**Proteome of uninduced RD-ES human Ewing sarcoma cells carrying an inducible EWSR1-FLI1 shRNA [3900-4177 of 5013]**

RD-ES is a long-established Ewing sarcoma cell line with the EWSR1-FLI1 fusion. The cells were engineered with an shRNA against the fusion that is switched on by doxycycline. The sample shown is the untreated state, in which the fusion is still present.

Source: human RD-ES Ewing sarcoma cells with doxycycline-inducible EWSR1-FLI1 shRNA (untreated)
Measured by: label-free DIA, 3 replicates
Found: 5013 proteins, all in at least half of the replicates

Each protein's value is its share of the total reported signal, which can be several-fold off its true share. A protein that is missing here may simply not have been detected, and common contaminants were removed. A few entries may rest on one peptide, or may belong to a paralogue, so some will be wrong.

Integrin beta-8 (ITGB8): 8.3 ppm; Translocating chain-associated membrane protein 2 (TRAM2): 8.3 ppm; Prefoldin subunit 6 (PFDN6): 8.3 ppm; Lysine-rich nucleolar protein 1 (KNOP1): 8.3 ppm; Alpha- and gamma-adaptin-binding protein p34 (AAGAB): 8.3 ppm; WD repeat-containing protein 37 (WDR37): 8.3 ppm; DNA-3-methyladenine glycosylase (MPG): 8.2 ppm; Xaa-Pro aminopeptidase 3 (XPNPEP3): 8.2 ppm; Exocyst complex component 8 (EXOC8): 8.2 ppm; Disks large homolog 2 (DLG2): 8.2 ppm; Transmembrane protein 106B (TMEM106B): 8.2 ppm; Transmembrane protein 192 (TMEM192): 8.2 ppm; Origin recognition complex subunit 2 (ORC2): 8.2 ppm; Beta-2-microglobulin (B2M): 8.2 ppm; Mitotic checkpoint serine/threonine-protein kinase BUB1 beta (BUB1B): 8.1 ppm; Tetraspanin-13 (TSPAN13): 8.1 ppm; ER lumen protein-retaining receptor 1 (KDELR1): 8.1 ppm; Deaminated glutathione amidase (NIT1): 8.1 ppm.
Regulator of G-protein signaling 3 (RGS3): 8.1 ppm; Probable E3 ubiquitin-protein ligase IRF2BPL (IRF2BPL): 8.1 ppm; SWI/SNF-related matrix-associated actin-dependent regulator of chromatin subfamily A containing DEAD/H box 1 (SMARCAD1): 8.1 ppm; Disabled homolog 2-interacting protein (DAB2IP): 8 ppm; Ragulator complex protein LAMTOR3 (LAMTOR3): 8 ppm; Interferon-induced GTP-binding protein Mx2 (MX2): 8 ppm; Spliceosome-associated protein CWC15 homolog (CWC15): 8 ppm; Protein odr-4 homolog (ODR4): 8 ppm; Brefeldin A-inhibited guanine nucleotide-exchange protein 1 (ARFGEF1): 8 ppm; Plexin-A2 (PLXNA2): 8 ppm; UPF0598 protein C8orf82 (C8orf82): 8 ppm; Selenocysteine lyase (SCLY): 8 ppm; GTPase NRas (NRAS): 8 ppm; Tyrosine-protein phosphatase non-receptor type substrate 1 (SIRPA): 8 ppm; IQ motif and SEC7 domain-containing protein 1 (IQSEC1): 8 ppm; SUN domain-containing ossification factor (SUCO): 8 ppm; Sialidase-1 (NEU1): 8 ppm; Protein KTI12 homolog (KTI12): 8 ppm.
3-ketoacyl-CoA thiolase, peroxisomal (ACAA1): 7.9 ppm; Cyclin-H (CCNH): 7.9 ppm; Heparan-sulfate 6-O-sulfotransferase 2 (HS6ST2): 7.9 ppm; GTP-binding protein 10 (GTPBP10): 7.9 ppm; Acyl-coenzyme A thioesterase 1 (ACOT1): 7.9 ppm; Exocyst complex component 3 (EXOC3): 7.9 ppm; DnaJ homolog subfamily C member 5 (DNAJC5): 7.9 ppm; TNF receptor-associated factor 6 (TRAF6): 7.9 ppm; Secreted phosphoprotein 24 (SPP2): 7.9 ppm; Nonsense-mediated mRNA decay factor SMG9 (SMG9): 7.9 ppm; Mitochondrial assembly of ribosomal large subunit protein 1 (MALSU1): 7.9 ppm; Ethanolamine-phosphate cytidylyltransferase (PCYT2): 7.8 ppm; RRP15-like protein (RRP15): 7.8 ppm; F-box/WD repeat-containing protein 11 (FBXW11): 7.8 ppm; Kelch domain-containing protein 4 (KLHDC4): 7.8 ppm; Ras-related protein Rab-2B (RAB2B): 7.8 ppm; Lipolysis-stimulated lipoprotein receptor (LSR): 7.8 ppm; Serine incorporator 1 (SERINC1): 7.8 ppm.
Tyrosine-protein phosphatase non-receptor type 12 (PTPN12): 7.8 ppm; Galactosylgalactosylxylosylprotein 3-beta-glucuronosyltransferase 3 (B3GAT3): 7.8 ppm; Ubiquitin-conjugating enzyme E2 Q1 (UBE2Q1): 7.7 ppm; E3 ubiquitin-protein ligase RBX1 (RBX1): 7.7 ppm; Mediator of RNA polymerase II transcription subunit 1 (MED1): 7.7 ppm; Procollagen C-endopeptidase enhancer 2 (PCOLCE2): 7.7 ppm; Segment polarity protein dishevelled homolog DVL-2 (DVL2): 7.7 ppm; Vacuolar protein sorting-associated protein 33A (VPS33A): 7.7 ppm; Small ribosomal subunit protein bS21m (MRPS21): 7.7 ppm; Tyrosine-protein kinase transmembrane receptor ROR2 (ROR2): 7.7 ppm; Rab-like protein 3 (RABL3): 7.7 ppm; Serine/threonine-protein phosphatase 2A catalytic subunit beta isoform (PPP2CB): 7.7 ppm; Transcription elongation factor SPT4 (SUPT4H1): 7.7 ppm; Xyloside xylosyltransferase 1 (XXYLT1): 7.6 ppm; Pre-mRNA-processing factor 40 homolog B (PRPF40B): 7.6 ppm; Tubulin gamma-1 chain (TUBG1): 7.6 ppm; Protein TOPAZ1 (TOPAZ1): 7.6 ppm; Nucleoside diphosphate kinase 3 (NME3): 7.6 ppm.
Phosphatidylinositol 5-phosphate 4-kinase type-2 alpha (PIP4K2A): 7.6 ppm; Coiled-coil domain-containing protein 97 (CCDC97): 7.6 ppm; Protein Spindly (SPDL1): 7.6 ppm; STARD3 N-terminal-like protein (STARD3NL): 7.6 ppm; Putative nascent polypeptide-associated complex subunit alpha-like protein (NACA4P): 7.6 ppm; Probable tRNA(His) guanylyltransferase (THG1L): 7.6 ppm; Actin-like protein 6B (ACTL6B): 7.6 ppm; Protein jagunal homolog 1 (JAGN1): 7.6 ppm; Peroxisomal targeting signal 1 receptor (PEX5): 7.6 ppm; Muskelin (MKLN1): 7.5 ppm; E3 ubiquitin-protein transferase RMND5A (RMND5A): 7.5 ppm; Dolichyl-diphosphooligosaccharide--protein glycosyltransferase subunit TUSC3 (TUSC3): 7.5 ppm; Thioredoxin-related transmembrane protein 4 (TMX4): 7.5 ppm; Golgin subfamily A member 5 (GOLGA5): 7.5 ppm; Centrosomal protein of 41 kDa (CEP41): 7.5 ppm; Inositol polyphosphate 5-phosphatase OCRL (OCRL): 7.4 ppm; Borealin (CDCA8): 7.4 ppm; Zinc finger protein 385A (ZNF385A): 7.4 ppm.
THO complex subunit 7 (THOC7): 7.4 ppm; RAC-alpha serine/threonine-protein kinase (AKT1): 7.4 ppm; RING finger protein 214 (RNF214): 7.4 ppm; Solute carrier family 12 member 4 (SLC12A4): 7.4 ppm; Ribosomal oxygenase 1 (RIOX1): 7.4 ppm; Lysine-specific demethylase 4B (KDM4B): 7.3 ppm; E3 ubiquitin-protein ligase RNF14 (RNF14): 7.3 ppm; Cullin-associated NEDD8-dissociated protein 2 (CAND2): 7.3 ppm; Cyclin-L1 (CCNL1): 7.3 ppm; Histone-lysine N-methyltransferase 2B (KMT2B): 7.3 ppm; Zinc finger matrin-type protein 2 (ZMAT2): 7.3 ppm; Outer dense fiber protein 2 (ODF2): 7.3 ppm; COMM domain-containing protein 2 (COMMD2): 7.3 ppm; Protein C-mannosyl-transferase DPY19L1 (DPY19L1): 7.3 ppm; 5-cytosine rRNA methyltransferase NSUN4 (NSUN4): 7.3 ppm; High affinity cationic amino acid transporter 1 (SLC7A1): 7.2 ppm; Splicing regulator SDE2 (SDE2): 7.2 ppm; Integrator complex subunit 11 (INTS11): 7.2 ppm.
PCNA-associated factor (PCLAF): 7.2 ppm; Thioredoxin reductase 2, mitochondrial (TXNRD2): 7.2 ppm; Zinc finger CCCH-type with G patch domain-containing protein (ZGPAT): 7.2 ppm; Toll-interacting protein (TOLLIP): 7.2 ppm; Transmembrane emp24 domain-containing protein 1 (TMED1): 7.2 ppm; Structural maintenance of chromosomes protein 6 (SMC6): 7.2 ppm; Nucleoside diphosphate kinase, mitochondrial (NME4): 7.2 ppm; Arfaptin-2 (ARFIP2): 7.2 ppm; Mitochondrial import inner membrane translocase subunit Tim22 (TIMM22): 7.1 ppm; Coronin-1A (CORO1A): 7.1 ppm; Geranylgeranyl pyrophosphate synthase (GGPS1): 7.1 ppm; Integrator complex subunit 9 (INTS9): 7.1 ppm; Numb-like protein (NUMBL): 7.1 ppm; Microfibrillar-associated protein 1 (MFAP1): 7.1 ppm; GPN-loop GTPase 3 (GPN3): 7.1 ppm; F-box only protein 3 (FBXO3): 7.1 ppm; Dynein light chain Tctex-type 3 (DYNLT3): 7.1 ppm; GATOR2 complex protein MIOS (MIOS): 7.1 ppm.
Protein YIF1A (YIF1A): 7.1 ppm; Secernin-3 (SCRN3): 7.1 ppm; Coiled-coil domain-containing protein 12 (CCDC12): 7.1 ppm; Wolframin (WFS1): 7.1 ppm; BET1 homolog (BET1): 7.1 ppm; Protein Njmu-R1 (C17orf75): 7.1 ppm; ER lumen protein-retaining receptor 2 (KDELR2): 7.1 ppm; Methylsterol monooxygenase 1 (MSMO1): 7.1 ppm; Proto-oncogene tyrosine-protein kinase Src (SRC): 7 ppm; NADH-cytochrome b5 reductase 1 (CYB5R1): 7 ppm; Pre-mRNA-splicing factor SYF2 (SYF2): 7 ppm; Sin3 histone deacetylase corepressor complex component SDS3 (SUDS3): 7 ppm; Mitochondrial 10-formyltetrahydrofolate dehydrogenase (ALDH1L2): 7 ppm; Nuclear factor related to kappa-B-binding protein (NFRKB): 7 ppm; High mobility group nucleosome-binding domain-containing protein 5 (HMGN5): 7 ppm; Small ribosomal subunit protein uS10m (MRPS10): 7 ppm; E3 ubiquitin-protein ligase RING2 (RNF2): 7 ppm; Tumor necrosis factor alpha-induced protein 8 (TNFAIP8): 7 ppm.
FERM and PDZ domain-containing protein 3 (FRMPD3): 7 ppm; Serine/threonine-protein kinase Chk1 (CHEK1): 7 ppm; C2 domain-containing protein 2 (C2CD2): 7 ppm; Cyclin-dependent kinase 11B (CDK11B): 7 ppm; Ganglioside-induced differentiation-associated protein 1 (GDAP1): 7 ppm; Glutamine and serine-rich protein 1 (QSER1): 7 ppm; Ubiquitin-like protein ISG15 (ISG15): 7 ppm; Histone acetyltransferase KAT2B (KAT2B): 6.9 ppm; BOS complex subunit NOMO2 (NOMO2): 6.9 ppm; Tumor necrosis factor receptor superfamily member 10B (TNFRSF10B): 6.9 ppm; CWF19-like protein 2 (CWF19L2): 6.9 ppm; Ubiquinol-cytochrome c reductase complex assembly factor 1 (UQCC1): 6.9 ppm; WD repeat-containing protein 41 (WDR41): 6.8 ppm; Nucleolar MIF4G domain-containing protein 1 (NOM1): 6.8 ppm; Mitogen-activated protein kinase 6 (MAPK6): 6.8 ppm; 1-acyl-sn-glycerol-3-phosphate acyltransferase alpha (AGPAT1): 6.8 ppm; SHC SH2 domain-binding protein 1 (SHCBP1): 6.8 ppm; Protein GPR107 (GPR107): 6.8 ppm.
Beta-klotho (KLB): 6.8 ppm; Protein FAM107B (FAM107B): 6.8 ppm; Kinesin-like protein KIF13A (KIF13A): 6.8 ppm; Bcl-2-like protein 1 (BCL2L1): 6.8 ppm; Casein kinase I isoform delta (CSNK1D): 6.7 ppm; Pre-mRNA cleavage complex 2 protein Pcf11 (PCF11): 6.7 ppm; Abl interactor 2 (ABI2): 6.7 ppm; Leucine-rich repeat protein SHOC-2 (SHOC2): 6.6 ppm; tRNA (guanine-N(7)-)-methyltransferase non-catalytic subunit WDR4 (WDR4): 6.6 ppm; GDP-mannose 4,6 dehydratase (GMDS): 6.6 ppm; tRNA (uracil-5-)-methyltransferase homolog A (TRMT2A): 6.6 ppm; Complex I assembly factor TIMMDC1, mitochondrial (TIMMDC1): 6.6 ppm; GH3 domain-containing protein (GHDC): 6.6 ppm; ER membrane protein complex subunit 8 (EMC8): 6.6 ppm; Mediator of RNA polymerase II transcription subunit 27 (MED27): 6.6 ppm; Partner and localizer of BRCA2 (PALB2): 6.6 ppm; Glucoside xylosyltransferase 1 (GXYLT1): 6.6 ppm; ATP-binding cassette sub-family B member 10, mitochondrial (ABCB10): 6.6 ppm.
Centromere protein V (CENPV): 6.6 ppm; Mediator of RNA polymerase II transcription subunit 15 (MED15): 6.5 ppm; Protein C3orf33 (C3orf33): 6.5 ppm; Protein C-mannosyl-transferase DPY19L3 (DPY19L3): 6.5 ppm; Ferritin heavy chain (FTH1): 6.5 ppm; Syntaxin-4 (STX4): 6.5 ppm; Prenylated Rab acceptor protein 1 (RABAC1): 6.5 ppm; Lysine-specific demethylase 3A (KDM3A): 6.5 ppm; DNA methyltransferase 1-associated protein 1 (DMAP1): 6.5 ppm; Ragulator complex protein LAMTOR4 (LAMTOR4): 6.5 ppm; RNA-binding motif, single-stranded-interacting protein 1 (RBMS1): 6.5 ppm; FLYWCH family member 2 (FLYWCH2): 6.5 ppm; LysM and putative peptidoglycan-binding domain-containing protein 2 (LYSMD2): 6.5 ppm; Heme A synthase COX15 (COX15): 6.5 ppm; cAMP-dependent protein kinase catalytic subunit gamma (PRKACG): 6.5 ppm; Plexin domain-containing protein 1 (PLXDC1): 6.5 ppm; Plexin-B3 (PLXNB3): 6.5 ppm; Thyroid transcription factor 1-associated protein 26 (CCDC59): 6.5 ppm.
Phosphatidylinositol-3,5-bisphosphate 3-phosphatase MTMR2 (MTMR2): 6.5 ppm; Mitochondrial import inner membrane translocase subunit Tim13 (TIMM13): 6.5 ppm; Protein CUSTOS (CUSTOS): 6.5 ppm; Protein Hook homolog 2 (HOOK2): 6.5 ppm; DNA excision repair protein ERCC-5 (ERCC5): 6.5 ppm; MAP kinase-activating death domain protein (MADD): 6.5 ppm; RNA-binding motif protein, X-linked 2 (RBMX2): 6.4 ppm; DnaJ homolog subfamily C member 21 (DNAJC21): 6.4 ppm; Large ribosomal subunit protein uL30m (MRPL30): 6.4 ppm; DISP complex protein LRCH3 (LRCH3): 6.4 ppm; Rho guanine nucleotide exchange factor 10 (ARHGEF10): 6.4 ppm; CD151 antigen (CD151): 6.4 ppm; Ras-related protein Rab-30 (RAB30): 6.4 ppm; Synemin (SYNM): 6.4 ppm; Transmembrane protein 263 (TMEM263): 6.4 ppm; Serine/threonine-protein kinase A-Raf (ARAF): 6.4 ppm; Transforming growth factor beta-1 proprotein (TGFB1): 6.4 ppm; Nuclear receptor coactivator 3 (NCOA3): 6.4 ppm.
Calcium/calmodulin-dependent protein kinase type II subunit gamma (CAMK2G): 6.4 ppm; Regulator of microtubule dynamics protein 1 (RMDN1): 6.4 ppm; Protein Smaug homolog 2 (SAMD4B): 6.4 ppm; Beta-glucuronidase (GUSB): 6.4 ppm; Cytochrome c oxidase subunit 7A2-like, mitochondrial (COX7A2L): 6.4 ppm; Death-associated protein kinase 1 (DAPK1): 6.3 ppm; Divergent protein kinase domain 2A (DIPK2A): 6.3 ppm; Serine racemase (SRR): 6.3 ppm; Protein ZNRD2 (ZNRD2): 6.3 ppm; Nipped-B-like protein (NIPBL): 6.3 ppm; Aurora kinase B (AURKB): 6.3 ppm; AN1-type zinc finger protein 5 (ZFAND5): 6.3 ppm; Myeloid leukemia factor 2 (MLF2): 6.3 ppm; Transcription termination factor 2 (TTF2): 6.3 ppm; Leukocyte receptor cluster member 8 (LENG8): 6.3 ppm; Cysteine desulfurase (NFS1): 6.3 ppm; HMG domain-containing protein 3 (HMGXB3): 6.3 ppm; Rho GTPase-activating protein SYDE1 (SYDE1): 6.3 ppm.
Receptor expression-enhancing protein 3 (REEP3): 6.2 ppm; ER membrane protein complex subunit 10 (EMC10): 6.2 ppm; Sodium/hydrogen exchanger 1 (SLC9A1): 6.2 ppm; H(+)/Cl(-) exchange transporter 3 (CLCN3): 6.2 ppm; Cyclic AMP-dependent transcription factor ATF-2 (ATF2): 6.2 ppm; Myocyte-specific enhancer factor 2D (MEF2D): 6.2 ppm; UDP-glucuronic acid decarboxylase 1 (UXS1): 6.2 ppm; Large ribosomal subunit protein mL63 (MRPL57): 6.2 ppm; Histone-lysine N-methyltransferase SMYD3 (SMYD3): 6.2 ppm; Zinc transporter SLC39A7 (SLC39A7): 6.2 ppm; Serine/threonine-protein kinase TAO3 (TAOK3): 6.2 ppm; Ribosomal RNA-processing protein 8 (RRP8): 6.2 ppm; PSME3-interacting protein (PSME3IP1): 6.2 ppm; DNA endonuclease RBBP8 (RBBP8): 6.2 ppm; Lipid droplet-associated hydrolase (LDAH): 6.1 ppm; Electron transfer flavoprotein-ubiquinone oxidoreductase, mitochondrial (ETFDH): 6.1 ppm; Dehydrogenase/reductase SDR family member 7B (DHRS7B): 6.1 ppm; NADH dehydrogenase [ubiquinone] iron-sulfur protein 4, mitochondrial (NDUFS4): 6.1 ppm.
Prostaglandin F2 receptor negative regulator (PTGFRN): 6.1 ppm; Acyl-coenzyme A thioesterase 8 (ACOT8): 6.1 ppm; Isochorismatase domain-containing protein 2 (ISOC2): 6.1 ppm; Fibronectin type III domain-containing protein 3B (FNDC3B): 6.1 ppm; WW domain-binding protein 2 (WBP2): 6.1 ppm; Histone deacetylase complex subunit SAP30 (SAP30): 6.1 ppm; Prolyl 4-hydroxylase subunit alpha-2 (P4HA2): 6 ppm; Tudor-interacting repair regulator protein (NUDT16L1): 6 ppm; NADH-ubiquinone oxidoreductase chain 3 (MT-ND3): 6 ppm; RNA-binding protein 20 (RBM20): 6 ppm; FYVE, RhoGEF and PH domain-containing protein 1 (FGD1): 6 ppm; Microspherule protein 1 (MCRS1): 6 ppm; Protein KRI1 homolog (KRI1): 6 ppm; Retinoic acid receptor RXR-beta (RXRB): 6 ppm; Mothers against decapentaplegic homolog 4 (SMAD4): 6 ppm; Solute carrier family 35 member F6 (SLC35F6): 6 ppm; Ras-related protein Rab-23 (RAB23): 6 ppm; All-trans-retinol 13,14-reductase (RETSAT): 6 ppm.
Nucleobindin-2 (NUCB2): 6 ppm; Methylmalonate-semialdehyde/malonate-semialdehyde dehydrogenase [acylating], mitochondrial (ALDH6A1): 6 ppm; Integrator complex subunit 4 (INTS4): 6 ppm; Phosphatidylinositol 3-kinase catalytic subunit type 3 (PIK3C3): 5.9 ppm; WD repeat-containing protein 47 (WDR47): 5.9 ppm; Activating signal cointegrator 1 (TRIP4): 5.9 ppm; Semaphorin-3C (SEMA3C): 5.9 ppm; Coiled-coil-helix-coiled-coil-helix domain-containing protein 2 (CHCHD2): 5.9 ppm.